# Trypanosoma cruzi Uncharacterized protein (Tc00.1047053511807.60) [Q4E1D9]

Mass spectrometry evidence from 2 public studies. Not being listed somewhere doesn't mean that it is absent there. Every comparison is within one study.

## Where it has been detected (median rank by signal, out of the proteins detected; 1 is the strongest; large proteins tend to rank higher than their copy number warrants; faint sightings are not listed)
- epimastigotes: no. 3500 of 7500 (1 study)

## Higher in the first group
- amastigote vs epimastigote stage [Trypanosoma cruzi CL Brener parasites]: 4.6-fold (n=8)

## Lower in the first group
- metacyclic trypomastigotes vs epimastigotes [Trypanosoma cruzi Sylvio X10 metacyclic trypomastigotes purified from culture vs Trypanosoma cruzi Sylvio X10 epimastigotes from axenic culture]: 2.5-fold (n=4)
- amastigotes vs epimastigotes [Trypanosoma cruzi Sylvio X10 amastigotes purified from infected H9-C2 cardiomyocyte cultures vs Trypanosoma cruzi Sylvio X10 epimastigotes from axenic culture]: 2.7-fold (n=4)
- cell-derived trypomastigotes vs epimastigotes [Trypanosoma cruzi Sylvio X10 cell culture-derived trypomastigotes from infected H9-C2 cardiomyocyte cultures vs Trypanosoma cruzi Sylvio X10 epimastigotes from axenic culture]: 2.3-fold (n=4)